nAChRalpha6 Nicotinic acetylcholine receptor alpha6, isoform E, Drosophila melanogaster

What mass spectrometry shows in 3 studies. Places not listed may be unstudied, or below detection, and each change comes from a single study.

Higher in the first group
- dissected guts of adult male Drosophila melanogaster; P. entomophila infection (16 h) vs uninfected: quantified only in male 16 h infected (n=5)
- indirect flight muscles of adult Drosophila melanogaster; salm knockdown vs wild type: 2x (n=2)

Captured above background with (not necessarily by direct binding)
- immunoprecipitates from synaptosome preparations of adult Drosophila melanogaster heads; anti-BRP immunoprecipitation vs IgG control: 14x (n=4)